BTB/POZ domain-containing adapter for CUL3-mediated RhoA degradation protein 2 (Tnfaip1), Mus musculus

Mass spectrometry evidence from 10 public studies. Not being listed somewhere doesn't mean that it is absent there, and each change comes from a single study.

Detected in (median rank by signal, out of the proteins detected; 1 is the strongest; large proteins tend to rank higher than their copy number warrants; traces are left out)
soleus muscle | #2700 of 4800 (1 study)
left ventricle | #3000 of 4800 (1 study)
hepatocytes | #3900 of 7700 (2 studies, 3400 to 4300)
right ventricle | #3300 of 4900 (1 study)
Hepa 1-6 cells | #4700 of 7800 (1 study)
hepatoma cells | #5800 of 8600 (1 study)
glomeruli | #6800 of 9700 (1 study)

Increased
mouse Hepa1-6 hepatoma cells; 6-AN/Cys@ZIF-8 (24 h) vs untreated: 2× (n=4)

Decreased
EpCAM+ colonic epithelial cells sorted from distal colon of C57BL/6 mice; wild-type C. rodentium-attached cells (6 dpi) vs uninfected: 2.7× (n=3)
EpCAM+ colonic epithelial cells sorted from distal colon of C57BL/6 mice; CRM12 C. rodentium-attached cells (6 dpi) vs uninfected: 1.7× (n=3)
mouse embryonic fibroblasts and early iPSC colonies during reprogramming with Yamanaka factors; day 3 vs day 0 of reprogramming, wild-type: 5.9× (n=3)
mouse embryonic fibroblasts and early iPSC colonies during reprogramming with Yamanaka factors; day 3 vs day 0 of reprogramming, CYLD-deficient: 1.7× (n=3)
liver of mice; liver-specific Lonp1 knockout vs wild type: 2× (n=3)